Helz – Helicase with zinc finger, isoform B, Drosophila melanogaster

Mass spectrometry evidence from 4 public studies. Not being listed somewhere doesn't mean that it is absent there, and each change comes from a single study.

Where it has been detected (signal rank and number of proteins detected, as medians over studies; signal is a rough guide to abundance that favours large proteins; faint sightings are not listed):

prepupa [rank 1500 of 6900 (1 study)]
larva [rank 1800 of 5000 (1 study)]

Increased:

P. entomophila infection (16 h) vs uninfected [dissected guts of adult male Drosophila melanogaster]: quantified only in male 16 h infected (n=5)

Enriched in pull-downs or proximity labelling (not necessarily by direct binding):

detour:GFP pull-down vs GFP alone [anti-GFP pull-downs from Drosophila S2 cells vs anti-GFP pull-downs from Drosophila S2 cells expressing GFP]: quantified only in detour:GFP (n=3)
MIM-Emerald pull-down vs yw control pull-down [anti-GFP pull-downs from salivary glands of third instar Drosophila melanogaster larvae]: 3.4× (n=4)